Rab39b (Ras-related protein Rab-39B), Mus musculus

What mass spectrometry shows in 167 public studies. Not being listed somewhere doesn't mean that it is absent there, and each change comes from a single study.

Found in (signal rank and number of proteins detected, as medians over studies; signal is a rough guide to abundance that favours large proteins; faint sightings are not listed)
NSC-34 cells	no. 340 of 6300 (1 study)
dentate gyrus	no. 1300 of 4700 (1 study)
thalamus	no. 1800 of 8800 (1 study)
spinal cord	no. 1400 of 5300 (2 studies, 530 to 2200)
nucleus accumbens	no. 1400 of 5400 (1 study)
cortex	no. 1500 of 5400 (2 studies, 790 to 2200)
pancreatic islets	no. 1600 of 5900 (5 studies, 960 to 2700)
frontal cortex	no. 1600 of 5400 (2 studies, 910 to 2400)
hippocampal neurons	no. 2000 of 7300 (2 studies, 2000 to 2100)
hippocampus	no. 1800 of 4800 (31 studies, middle half 1400 to 2100)
primary neurons	no. 2500 of 9200 (1 study)
neural retina	no. 2100 of 6200 (2 studies, 1800 to 2300)
cerebellum	no. 2000 of 6000 (7 studies, 1600 to 3000)
cultured hippocampal neurons	no. 1800 of 4400 (1 study)
prefrontal cortex	no. 2000 of 5600 (4 studies, 1700 to 2300)
cerebral cortex	no. 2000 of 5600 (12 studies, middle half 1700 to 2300)
brain	no. 2100 of 5700 (36 studies, middle half 1700 to 2400)
hypothalamus	no. 2200 of 6300 (5 studies, 1700 to 2600)
mixed forebrain culture	no. 1600 of 3300 (1 study)
brainstem	no. 2100 of 5000 (2 studies, 1900 to 2200)
striatum	no. 2300 of 6100 (6 studies, 1300 to 2900)
MIN6 cells	no. 2300 of 5600 (2 studies, 1600 to 3000)
hippocampal graft (Homo sapiens with Mus musculus)	no. 2700 of 7600 (1 study)
retina	no. 2400 of 5400 (6 studies, 1700 to 4300)
hippocampal CA pyramidal cell layer	no. 2000 of 3800 (1 study)
corpus callosum	no. 2400 of 5100 (2 studies, 2200 to 2500)
ventral tegmental area	no. 1900 of 3200 (1 study)
cortical neurons	no. 2600 of 5800 (6 studies, 1800 to 3400)
dentate gyrus granule cell layer	no. 2300 of 3700 (1 study)
Neuro-2a cells	no. 3300 of 7200 (2 studies, 2900 to 3700)
spinal cord stem cell cultures	no. 3400 of 7700 (1 study)
pancreas	no. 3400 of 7400 (2 studies, 3000 to 3800)
neuroblastoma tumor	no. 3600 of 8200 (2 studies, 3200 to 4000)
kidney	no. 4400 of 11000 (1 study)
midbrain	no. 3100 of 5100 (1 study)
forebrain excitatory neurons	no. 3000 of 4700 (1 study)
fibroblasts	no. 3900 of 7900 (1 study)
B16 cells	no. 3300 of 5600 (1 study)
embryonic cerebral cortex	no. 3500 of 6200 (2 studies, 3400 to 3600)
embryonic fibroblasts	no. 4400 of 8200 (5 studies, 3500 to 5700)
dorsal root ganglion	no. 4300 of 7900 (3 studies, 2300 to 4400)
sciatic nerve	no. 4100 of 7000 (3 studies, 3900 to 4800)
neocortex	no. 3600 of 5100 (1 study)
astrocytes	no. 4100 of 6200 (1 study)
Th17 cells	no. 4200 of 6000 (1 study)
forebrain	no. 4700 of 7600 (1 study)
neural progenitor cells	no. 4400 of 6300 (1 study)
pluripotent stem cells	no. 4800 of 7000 (1 study)
B16-F10 cells	no. 5000 of 7400 (1 study)

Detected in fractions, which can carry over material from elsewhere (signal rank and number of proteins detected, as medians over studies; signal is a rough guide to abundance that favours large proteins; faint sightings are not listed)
B16-F10 cells, extracellular vesicles	no. 34 of 1300 (1 study)
brain endothelial cells, extracellular vesicles	no. 540 of 4900 (1 study)
Melan-A cells, extracellular vesicles	no. 240 of 830 (1 study)
hippocampus, synaptosomes	no. 1100 of 6400 (2 studies, 720 to 1400)
cerebral cortex, synaptosomes	no. 1100 of 6400 (2 studies, 830 to 1400)
retina, membranes	no. 1100 of 4200 (1 study)
hippocampus, cytosol	no. 1600 of 7800 (1 study)
cerebral cortex, synaptoneurosomes	no. 1700 of 8600 (1 study)
brain, synaptoneurosomes	no. 1200 of 4300 (1 study)
cerebral cortex, cytosol	no. 1800 of 8200 (1 study)
striatum, synaptosomes	no. 1800 of 7800 (1 study)

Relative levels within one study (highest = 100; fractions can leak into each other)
brain 100, kidney 11, liver 11
brain 100, liver 45, kidney 31
brain 100
dorsal spinal cord 100, sciatic nerve 33, dorsal root ganglion 30

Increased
4 weeks vs 1 week of age [brain of C57BL/6J mice]: 1.6-fold (n=9)
postnatal day 15 vs day 10 [oocytes isolated from mouse ovaries]: 2.8-fold (n=6)

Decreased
Zbed6 knockout vs wild type [C2C12 mouse myoblast cells]: 1.8-fold
GCN2iB vs DMSO, in normal arginine medium [mouse MBEC4 brain microvascular endothelial cells]: 1.6-fold (n=3)

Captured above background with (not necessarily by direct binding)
TMEM192-3xHA anti-HA LysoIP vs untagged background, cells without human APOE [anti-HA lysosome immunoprecipitates from mouse Neuro-2a neuroblastoma cells]: 8.2-fold (n=3)
TMEM192-3xHA anti-HA LysoIP vs untagged background, cells expressing human APOE3 [anti-HA lysosome immunoprecipitates from mouse Neuro-2a neuroblastoma cells]: 12-fold (n=3)
TMEM192-3xHA anti-HA LysoIP vs untagged background, cells expressing human APOE4 [anti-HA lysosome immunoprecipitates from mouse Neuro-2a neuroblastoma cells]: 7.6-fold (n=3)

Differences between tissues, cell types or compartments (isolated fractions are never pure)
brain capillary fraction vs whole brain lysate [Mus musculus]: 3.4-fold lower (n=4)
isolated brain endothelial cells vs full brain tissue [Mus musculus]: 22-fold lower (n=4)
dorsal spinal cord vs dorsal root ganglia [Mus musculus]: 3.4-fold higher (n=6)
kidney vs brain [Mus musculus]: 9.5-fold lower (n=2)
kidney vs brain [Mus musculus]: 3.3-fold lower (n=2)
liver vs brain [Mus musculus]: 9.4-fold lower (n=2)
liver vs brain [Mus musculus]: 2.2-fold lower (n=2)